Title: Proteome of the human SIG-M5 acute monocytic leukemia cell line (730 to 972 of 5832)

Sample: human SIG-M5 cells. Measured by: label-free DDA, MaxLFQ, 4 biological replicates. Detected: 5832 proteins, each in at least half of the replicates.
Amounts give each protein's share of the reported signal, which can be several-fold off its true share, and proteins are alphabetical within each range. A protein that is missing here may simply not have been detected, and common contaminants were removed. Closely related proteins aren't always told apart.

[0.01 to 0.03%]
Symbol	Accession	Protein name
ABCF1	Q8NE71	ATP-binding cassette sub-family F member 1
ABCF2	Q9UG63	ATP-binding cassette sub-family F member 2
ABHD14B	Q96IU4	Putative protein-lysine deacylase ABHD14B
ACADM	P11310	Medium-chain specific acyl-CoA dehydrogenase, mitochondrial
ADH5	P11766	Alcohol dehydrogenase class-3
AFG3L2	Q9Y4W6	Mitochondrial inner membrane m-AAA protease component AFG3L2
AGPS	O00116	Alkyldihydroxyacetonephosphate synthase, peroxisomal
AIMP1	Q12904	Aminoacyl tRNA synthase complex-interacting multifunctional protein 1
AIMP2	Q13155	Aminoacyl tRNA synthase complex-interacting multifunctional protein 2
AKR1B1	P15121	Aldo-keto reductase family 1 member B1
ALOX5AP	P20292	Arachidonate 5-lipoxygenase-activating protein
ANXA1	P04083	Annexin A1
AP2A1	O95782	AP-2 complex subunit alpha-1
APEH	P13798	Acylamino-acid-releasing enzyme
API5	Q9BZZ5	Apoptosis inhibitor 5
ARCN1	P48444	Coatomer subunit delta
ARHGAP1	Q07960	Rho GTPase-activating protein 1
ARHGAP45	Q92619	Rho GTPase-activating protein 45
ATL3	Q6DD88	Atlastin-3
ATP1B3	P54709	Sodium/potassium-transporting ATPase subunit beta-3
ATP5F1D	P30049	ATP synthase F(1) complex subunit delta, mitochondrial
ATXN10	Q9UBB4	Ataxin-10
ATXN2L	Q8WWM7	Ataxin-2-like protein
BAZ1B	Q9UIG0	Tyrosine-protein kinase BAZ1B
BCCIP	Q9P287	BRCA2 and CDKN1A-interacting protein
BLMH	Q13867	Bleomycin hydrolase
CAMK2D	Q13557	Calcium/calmodulin-dependent protein kinase type II subunit delta
CCAR1	Q8IX12	Cell division cycle and apoptosis regulator protein 1
CDC5L	Q99459	Cell division cycle 5-like protein
CIP29	Q567R9	CIP29 protein
CKAP4	Q07065	Cytoskeleton-associated protein 4
CLINT1	Q14677	Clathrin interactor 1
CNOT1	A5YKK6	CCR4-NOT transcription complex subunit 1
CNPY2	Q9Y2B0	Protein canopy homolog 2
CPSF6	Q16630	Cleavage and polyadenylation specificity factor subunit 6
CTSC	P53634	Dipeptidyl peptidase 1
CTSD	P07339	Cathepsin D
CYB5R3	P00387	NADH-cytochrome b5 reductase 3
CYBB	P04839	NADPH oxidase 2
DARS2	Q6PI48	Aspartate--tRNA ligase, mitochondrial
DBI	P07108	Acyl-CoA-binding protein
DBNL	Q9UJU6	Drebrin-like protein
DCTN1	Q14203	Dynactin subunit 1
DCTN2	Q13561	Dynactin subunit 2
DDX23	Q9BUQ8	Probable ATP-dependent RNA helicase DDX23
DDX24	Q9GZR7	ATP-dependent RNA helicase DDX24
DDX42	Q86XP3	ATP-dependent RNA helicase DDX42
DDX6	P26196	Probable ATP-dependent RNA helicase DDX6
DNAJC8	O75937	DnaJ homolog subfamily C member 8
DOCK8	Q8NF50	Dedicator of cytokinesis protein 8
DPP3	Q9NY33	Dipeptidyl peptidase 3
EDC4	Q6P2E9	Enhancer of mRNA-decapping protein 4
EDF1	O60869	Endothelial differentiation-related factor 1
EEA1	Q15075	Early endosome antigen 1
EIF1	P41567	Eukaryotic translation initiation factor 1
EIF2A	Q9BY44	Eukaryotic translation initiation factor 2A
EIF3H	O15372	Eukaryotic translation initiation factor 3 subunit H
EIF3K	Q9UBQ5	Eukaryotic translation initiation factor 3 subunit K
EIF3M	Q7L2H7	Eukaryotic translation initiation factor 3 subunit M
EIF4G2	P78344	Eukaryotic translation initiation factor 4 gamma 2
EIF5	P55010	Eukaryotic translation initiation factor 5
EIF6	P56537	Eukaryotic translation initiation factor 6
ELOB	Q15370	Elongin-B
EPB41L2	O43491	Band 4.1-like protein 2
ESYT2	A0FGR8	Extended synaptotagmin-2
ETF1	P62495	Eukaryotic peptide chain release factor subunit 1
EXOSC10	Q01780	Exosome complex component 10
FAM120A	Q9NZB2	Constitutive coactivator of PPAR-gamma-like protein 1
FDXR	P22570	NADPH:adrenodoxin oxidoreductase, mitochondrial
FLII	Q13045	Protein flightless-1 homolog
FXR1	P51114	RNA-binding protein FXR1
GALK1	P51570	Galactokinase
GBE1	Q04446	1,4-alpha-glucan-branching enzyme
GEMIN5	Q8TEQ6	Gem-associated protein 5
GFM1	Q96RP9	Elongation factor G, mitochondrial
GLS	O94925	Glutaminase kidney isoform, mitochondrial
GSR	P00390	Glutathione reductase, mitochondrial
GTF2I	P78347	General transcription factor II-I
GTPBP4	Q9BZE4	GTP-binding protein 4
H3-7	Q5TEC6	Histone H3-7
HADH	Q16836	Hydroxyacyl-coenzyme A dehydrogenase, mitochondrial
HARS1	P12081	Histidine--tRNA ligase, cytoplasmic
HAT1	O14929	Histone acetyltransferase type B catalytic subunit
HDAC1	Q13547	Histone deacetylase 1
HINT1	P49773	Adenosine 5'-monophosphoramidase HINT1
HNRNPH3	P31942	Heterogeneous nuclear ribonucleoprotein H3
HNRNPUL1	Q9BUJ2	Heterogeneous nuclear ribonucleoprotein U-like protein 1
HPRT1	P00492	Hypoxanthine-guanine phosphoribosyltransferase
HSP90AB2P	Q58FF8	Putative heat shock protein HSP 90-beta 2
HTATSF1	O43719	17S U2 SnRNP complex component HTATSF1
IDH3A	P50213	Isocitrate dehydrogenase [NAD] subunit alpha, mitochondrial
IGF2R	P11717	Cation-independent mannose-6-phosphate receptor
IPO7	O95373	Importin-7
JPT1	Q9UK76	Jupiter microtubule associated homolog 1
KPNA3	O00505	Importin subunit alpha-4
LETM1	O95202	Mitochondrial proton/calcium exchanger protein
LMAN1	P49257	Protein ERGIC-53
LMNB2	Q03252	Lamin-B2
LYAR	Q9NX58	Cell growth-regulating nucleolar protein
LYPLA1	O75608	Acyl-protein thioesterase 1
MANF	P55145	Mesencephalic astrocyte-derived neurotrophic factor
MAPK1	P28482	Mitogen-activated protein kinase 1
MAPK14	Q16539	Mitogen-activated protein kinase 14
MAT2B	Q9NZL9	Methionine adenosyltransferase 2 subunit beta
MDN1	Q9NU22	Midasin
MICAL1	Q8TDZ2	[F-actin]-monooxygenase MICAL1
MOGS	Q13724	Mannosyl-oligosaccharide glucosidase
MSH2	P43246	DNA mismatch repair protein Msh2
MTA2	O94776	Metastasis-associated protein MTA2
MTCH2	Q9Y6C9	Mitochondrial carrier homolog 2
MTHFD1L	Q6UB35	Monofunctional C1-tetrahydrofolate synthase, mitochondrial
MTPN	P58546	Myotrophin
MYL12A	P19105	Myosin regulatory light chain 12A
MYO1F	O00160	Unconventional myosin-If
NAP1L4	Q99733	Nucleosome assembly protein 1-like 4
NHERF1	O14745	Na(+)/H(+) exchange regulatory cofactor NHE-RF1
NIT2	Q9NQR4	Omega-amidase NIT2
NME1	P15531	Nucleoside diphosphate kinase A
NMT1	P30419	Glycylpeptide N-tetradecanoyltransferase 1
NPM3	O75607	Nucleoplasmin-3
NSFL1C	Q9UNZ2	NSFL1 cofactor p47
NUCB2	P80303	Nucleobindin-2
NUDT21	O43809	Cleavage and polyadenylation specificity factor subunit 5
NUP155	O75694	Nuclear pore complex protein Nup155
NUP205	Q92621	Nuclear pore complex protein Nup205
NUP50	Q9UKX7	Nuclear pore complex protein Nup50
NUP98	P52948	Nuclear pore complex protein Nup98-Nup96
NUTF2	P61970	Nuclear transport factor 2
OAT	P04181	Ornithine aminotransferase, mitochondrial
OPA1	O60313	Dynamin-like GTPase OPA1, mitochondrial
PABPC4	Q13310	Polyadenylate-binding protein 4
PABPN1/BCL2L2	Q86U42	Polyadenylate-binding protein 2
PCM1	Q15154	Pericentriolar material 1 protein
PCNP	Q8WW12	PEST proteolytic signal-containing nuclear protein
PDAP1	Q13442	28 kDa heat- and acid-stable phosphoprotein
PDCD5	O14737	Programmed cell death protein 5
PDHB	P11177	Pyruvate dehydrogenase E1 component subunit beta, mitochondrial
PDS5A	Q29RF7	Sister chromatid cohesion protein PDS5 homolog A
PES1	O00541	Pescadillo homolog
PGAM5	Q96HS1	Serine/threonine-protein phosphatase PGAM5, mitochondrial
PMPCA	Q10713	Mitochondrial-processing peptidase subunit alpha
PNPT1	Q8TCS8	Polyribonucleotide nucleotidyltransferase 1, mitochondrial
POLR2A	P24928	DNA-directed RNA polymerase II subunit RPB1
POP1	Q99575	Ribonucleases P/MRP protein subunit POP1
PPA2	Q9H2U2	Inorganic pyrophosphatase 2, mitochondrial
PPID	Q08752	Peptidyl-prolyl cis-trans isomerase D
PPP2CA	P67775	Serine/threonine-protein phosphatase 2A catalytic subunit alpha isoform
PRDX5	P30044	Peroxiredoxin-5, mitochondrial
PRKCD	Q05655	Protein kinase C delta type
PRPF40A	O75400	Pre-mRNA-processing factor 40 homolog A
PSMA2	P25787	Proteasome subunit alpha type-2
PSMA4	P25789	Proteasome subunit alpha type-4
PSMB2	P49721	Proteasome subunit beta type-2
PSPC1	Q8WXF1	Paraspeckle component 1
PTK2B	Q14289	Protein-tyrosine kinase 2-beta
PYCR2	Q96C36	Pyrroline-5-carboxylate reductase 2
RAB10	P61026	Ras-related protein Rab-10
RAB5C	P51148	Ras-related protein Rab-5C
RAD50	Q92878	DNA repair protein RAD50
RBM25	P49756	RNA-binding protein 25
RCC1	P18754	Regulator of chromosome condensation
RHOG	P84095	Rho-related GTP-binding protein RhoG
RNASE2	P10153	Non-secretory ribonuclease
RPL35	P42766	Large ribosomal subunit protein uL29
RPL36AL	Q969Q0	Ribosomal protein eL42-like
RPS10	P46783	Small ribosomal subunit protein eS10
RPS24	P62847	Small ribosomal subunit protein eS24
RPS6KA1	Q15418	Ribosomal protein S6 kinase alpha-1
RRM1	P23921	Ribonucleoside-diphosphate reductase large subunit
RRP12	Q5JTH9	RRP12-like protein
RTRAF	Q9Y224	RNA transcription, translation and transport factor protein
SAFB	Q15424	Scaffold attachment factor B1
SARS1	P49591	Serine--tRNA ligase, cytoplasmic
SART1	O43290	U4/U6.U5 tri-snRNP-associated protein 1
SART3	Q15020	Spliceosome associated factor 3, U4/U6 recycling protein
SCP2	P22307	Sterol carrier protein 2
SCRIB	Q14160	Protein scribble homolog
SEC23B	Q15437	Protein transport protein Sec23B
SEPTIN7	Q16181	Septin-7
SEPTIN9	Q9UHD8	Septin-9
SF1	Q15637	Splicing factor 1
SH3BGRL3	Q9H299	SH3 domain-binding glutamic acid-rich-like protein 3
SH3KBP1	Q96B97	SH3 domain-containing kinase-binding protein 1
SLC25A5	P05141	ADP/ATP translocase 2
SMARCA4	P51532	SWI/SNF-related matrix-associated actin-dependent regulator of chromatin subfamily A member 4
SMARCC1	Q92922	SWI/SNF complex subunit SMARCC1
SMC1A	Q14683	Structural maintenance of chromosomes protein 1A
SMC3	Q9UQE7	Structural maintenance of chromosomes protein 3
SNRNP40	Q96DI7	U5 small nuclear ribonucleoprotein 40 kDa protein
SNRPG/SNRPGP15	P62308	Small nuclear ribonucleoprotein G
SPART	Q8N0X7	Spartin
SPTBN1	Q01082	Spectrin beta chain, non-erythrocytic 1
SRM	P19623	Spermidine synthase
SRP68	Q9UHB9	Signal recognition particle subunit SRP68
SRP72	O76094	Signal recognition particle subunit SRP72
SRPRB	Q9Y5M8	Signal recognition particle receptor subunit beta
SRSF9	Q13242	Serine/arginine-rich splicing factor 9
SSR4	P51571	Translocon-associated protein subunit delta
STK10	O94804	Serine/threonine-protein kinase 10
STT3B	Q8TCJ2	Dolichyl-diphosphooligosaccharide--protein glycosyltransferase subunit STT3B
SUCLG1	P53597	Succinate--CoA ligase [ADP/GDP-forming] subunit alpha, mitochondrial
SUCLG2	Q96I99	Succinate--CoA ligase [GDP-forming] subunit beta, mitochondrial
SUGT1	Q9Y2Z0	Protein SGT1 homolog
SUPT6H	Q7KZ85	Transcription elongation factor SPT6
TAF15	Q92804	TATA-binding protein-associated factor 2N
TBRG4	Q969Z0	FAST kinase domain-containing protein 4
THOC2	Q8NI27	THO complex subunit 2
TMA7	Q9Y2S6	Translation machinery-associated protein 7
TMED10	P49755	Transmembrane emp24 domain-containing protein 10
TMSB10	P63313	Thymosin beta-10
TOMM34	Q15785	Mitochondrial import receptor subunit TOM34
TOR1AIP1	Q5JTV8	Torsin-1A-interacting protein 1
TPD52L2	O43399	Tumor protein D54
TPM4	P67936	Tropomyosin alpha-4 chain
TRA2B	P62995	Transformer-2 protein homolog beta
TRMT10C	Q7L0Y3	tRNA methyltransferase 10 homolog C
TSNAX	Q99598	Translin-associated protein X
TTLL12	Q14166	Tubulin--tyrosine ligase-like protein 12
TUBB8/TUBB8B	Q3ZCM7	Tubulin beta-8 chain
TXNL1	O43396	Thioredoxin-like protein 1
U2SURP	O15042	U2 snRNP-associated SURP motif-containing protein
UBA6	A0AVT1	Ubiquitin-like modifier-activating enzyme 6
UBE2I	P63279	SUMO-conjugating enzyme UBC9
UBE2M	P61081	NEDD8-conjugating enzyme Ubc12
UBTF	P17480	Nucleolar transcription factor 1
UBXN7	O94888	UBX domain-containing protein 7
UCHL5	Q5LJA5	Ubiquitin carboxyl-terminal hydrolase
UGP2	Q16851	UTP--glucose-1-phosphate uridylyltransferase
UMPS	P11172	Uridine 5'-monophosphate synthase
UQCRFS1/UQCRFS1P1	P47985	Cytochrome b-c1 complex subunit Rieske, mitochondrial
UQCRH	P07919	Cytochrome b-c1 complex subunit 6, mitochondrial
USP39	Q53GS9	Ubiquitin carboxyl-terminal hydrolase 39
VBP1	P61758	Prefoldin subunit 3
WDR11	Q9BZH6	WD repeat-containing protein 11
WDR12	Q9GZL7	Ribosome biogenesis protein WDR12
WDR43	Q15061	WD repeat-containing protein 43
XPNPEP1	Q9NQW7	Xaa-Pro aminopeptidase 1
XPO5	Q9HAV4	Exportin-5
XRN2	Q9H0D6	5'-3' exoribonuclease 2
YBX3	P16989	Y-box-binding protein 3
ZC3H15	Q8WU90	Zinc finger CCCH domain-containing protein 15
ZC3HAV1	Q7Z2W4	Zinc finger CCCH-type antiviral protein 1
ZNF207	O43670	BUB3-interacting and GLEBS motif-containing protein ZNF207